# Rattus norvegicus Mprip (Myosin phosphatase Rho-interacting protein)

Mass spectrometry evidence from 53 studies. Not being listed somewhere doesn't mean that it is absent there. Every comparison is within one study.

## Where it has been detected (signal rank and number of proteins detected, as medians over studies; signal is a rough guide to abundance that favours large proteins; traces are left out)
• neurointermediate lobe of pituitary [no. 460 of 7400 (2 studies, 440 to 470)]
• bone marrow mesenchymal stromal cells [no. 770 of 7300 (1 study)]
• frontal cortex [no. 750 of 6700 (1 study)]
• lung [no. 700 of 5100 (3 studies, 600 to 1400)]
• skeletal muscle [no. 660 of 3400 (1 study)]
• glomerulus [no. 970 of 6200 (1 study)]
• cardiomyocyte-neuron co-culture [no. 700 of 2500 (1 study)]
• lateral septum [no. 980 of 3800 (1 study)]
• R28 cells [no. 1000 of 4200 (1 study)]
• cardiomyocytes [no. 1200 of 4000 (3 studies, 760 to 2100)]
• astrocytes [no. 1200 of 3700 (1 study)]
• PC12 cells [no. 980 of 1900 (1 study)]
• kidney [no. 1700 of 5100 (5 studies, 1500 to 2000)]
• kidney tubules [no. 1800 of 5900 (1 study)]
• heart primordium [no. 2100 of 7200 (1 study)]
• cerebellum molecular layer [no. 1900 of 5100 (1 study)]
• INS-1 832/13 cells [no. 1600 of 3200 (1 study)]
• submandibular gland [no. 1900 of 4700 (1 study)]
• spleen [no. 1400 of 2600 (1 study)]
• nucleus accumbens [no. 2200 of 5900 (2 studies, 1600 to 2700)]
• primitive heart tube [no. 2400 of 7100 (1 study)]
• spermatids [no. 1900 of 4200 (1 study)]
• hippocampus [no. 2100 of 4800 (7 studies, 1200 to 6000)]
• testis [no. 1600 of 2900 (3 studies, 1400 to 1600)]
• Sertoli cells [no. 2000 of 4400 (1 study)]
• medial prefrontal cortex [no. 2000 of 4500 (1 study)]
• cerebellar white matter [no. 2200 of 4900 (1 study)]
• INS-1E cells [no. 3200 of 10000 (1 study)]
• brain [no. 2500 of 6100 (2 studies, 1800 to 3200)]
• medial amygdala [no. 2100 of 4500 (1 study)]
• cerebral cortex [no. 2100 of 3900 (1 study)]
• spinal cord [no. 2600 of 6200 (3 studies, 1400 to 3100)]
• atrial cardiomyocytes [no. 2200 of 4400 (1 study)]
• heart [no. 2800 of 6500 (2 studies, 1800 to 3800)]
• cultured neuronal cells [no. 2800 of 6300 (1 study)]
• trigeminal ganglion [no. 2500 of 4800 (1 study)]
• spermatocytes [no. 2500 of 4300 (1 study)]
• cortical neurons [no. 2700 of 4700 (1 study)]
• liver [no. 2400 of 3600 (4 studies, 1500 to 2900)]
• prostate [no. 2500 of 3900 (1 study)]
• INS-1 cells [no. 3200 of 5000 (1 study)]

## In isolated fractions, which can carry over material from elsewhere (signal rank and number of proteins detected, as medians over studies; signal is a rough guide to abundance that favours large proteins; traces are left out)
• frontal cortex, synaptosomes [no. 610 of 6700 (1 study)]
• INS-1E cells, nucleus [no. 730 of 9300 (1 study)]
• spermatids, manchette [no. 340 of 1700 (1 study)]
• L6 myoblasts, membranes [no. 1600 of 6200 (1 study)]

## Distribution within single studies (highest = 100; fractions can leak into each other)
• lung 100, spleen 26, testis 24, kidney 22, down to liver 10
• fractions of INS-1E cells: nucleus 100, whole 10, cytoplasm 10, membranes 6

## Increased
• Tbx18 transduction vs GFP transduction, in neonatal rat ventricular myocytes in culture: 1.7× (n=5)

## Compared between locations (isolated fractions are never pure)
• membrane fraction vs total lysate, in Rattus norvegicus INS-1E cells: 2.1× lower (n=3)
• nucleus vs total lysate, in Rattus norvegicus INS-1E cells: 9.6× higher (n=3)
• kidney vs lung, in Rattus norvegicus: 4.2× lower (n=8, technical repeats)
• tubules vs glomeruli, after ex vivo perifusion, in Rattus norvegicus: 2.7× lower (n=3)
• lung vs kidney, in Rattus norvegicus: 3.2× higher (n=4)
• testis vs liver, both fresh frozen, in Rattus norvegicus: 2.4× higher (n=4)

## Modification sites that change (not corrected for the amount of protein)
• S306 phosphorylation (Q9ERE6): tacrolimus vs DMSO/PEG vehicle, in kidney of Wistar rats: 1.8× higher (n=5)
• S622 phosphorylation (Q9ERE6): cyclosporine A (3 days) vs saline vehicle, in kidney of Wistar rats: 1.4× higher (n=4)